## Cricetulus griseus Regulator of nonsense transcripts 1 (I79_005087)

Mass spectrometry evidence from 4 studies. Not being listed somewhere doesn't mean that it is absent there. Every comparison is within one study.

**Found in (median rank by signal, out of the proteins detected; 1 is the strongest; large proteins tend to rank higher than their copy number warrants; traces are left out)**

- CHO-K1GS cells — rank 380 of 4700 (1 study)
- CHO-K1 cells — rank 580 of 4400 (3 studies, 520 to 890)

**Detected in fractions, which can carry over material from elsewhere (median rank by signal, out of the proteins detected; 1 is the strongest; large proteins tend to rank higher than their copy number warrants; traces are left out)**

- CHO cells, subcellular fractions pooled — rank 450 of 4600 (1 study)